RGLG4, E3 ubiquitin-protein ligase RGLG4, Arabidopsis thaliana

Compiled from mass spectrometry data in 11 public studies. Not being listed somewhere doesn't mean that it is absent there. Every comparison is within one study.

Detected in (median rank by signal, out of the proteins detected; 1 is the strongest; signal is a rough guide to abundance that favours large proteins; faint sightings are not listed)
seedling  no. 2400 of 6300 (3 studies, 2100 to 3400)
leaf epidermis (Arabidopsis thaliana with Fusarium graminearum)  no. 1900 of 3600 (1 study)
seed  no. 3400 of 7800 (1 study)
root  no. 2800 of 4800 (3 studies, 2500 to 4200)
leaf epidermis  no. 2500 of 3700 (1 study)
whole plant  no. 4100 of 8500 (2 studies, 1700 to 6500)

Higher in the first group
pNHP1 line vs wild type [leaves of 28-day-old Arabidopsis thaliana plants]: 2.7x (n=3)
pNHP2 line vs wild type [leaves of 28-day-old Arabidopsis thaliana plants]: 3.2x (n=3)
carbon starvation vs control with carbon [Arabidopsis thaliana Col-0 plants]: 1.7x (n=4)
carbon starvation vs control with carbon, in atg5 knockout [Arabidopsis thaliana plants]: 2.2x (n=4)
nitrogen starvation vs control with nitrogen, in atg7 knockout [Arabidopsis thaliana plants]: 1.6x (n=4)
carbon starvation vs control with carbon, in atg8 nine-gene mutant [Arabidopsis thaliana plants]: 2.4x (n=4)